Title: PE 40:5;O

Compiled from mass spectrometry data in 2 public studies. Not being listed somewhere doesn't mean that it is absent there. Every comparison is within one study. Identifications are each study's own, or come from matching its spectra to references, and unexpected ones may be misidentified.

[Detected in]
- BT-549 cells (Homo sapiens) [1 study]
- ileum (Mus musculus) [1 study]

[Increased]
- 9.25 Gy irradiation (day 3) vs not irradiated, mutant genotype [ileum of mice]: 1.8-fold (n=5)
- 9.25 Gy irradiation (day 5) vs not irradiated, mutant genotype [ileum of mice]: 1.9-fold (n=5)